**fas1, Fatty acid synthase subunit beta, Schizosaccharomyces pombe**

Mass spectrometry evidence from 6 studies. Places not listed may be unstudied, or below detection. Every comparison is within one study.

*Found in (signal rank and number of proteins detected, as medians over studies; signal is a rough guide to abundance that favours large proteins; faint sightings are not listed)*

- cultured cells  rank 44 of 1800 (4 studies, 25 to 78)

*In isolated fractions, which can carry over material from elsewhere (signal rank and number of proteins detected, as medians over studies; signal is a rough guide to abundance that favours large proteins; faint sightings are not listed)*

- cultured cells, culture medium  rank 460 of 2800 (1 study)

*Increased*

- phosphate starvation for 12 h vs phosphate-replete medium [culture medium of Schizosaccharomyces pombe cells grown in defined synthetic medium for 12 h]: 2.5-fold (n=3)

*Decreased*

- phosphate-free medium for 24 h vs before starvation [Schizosaccharomyces pombe whole-cell lysates]: 1.4-fold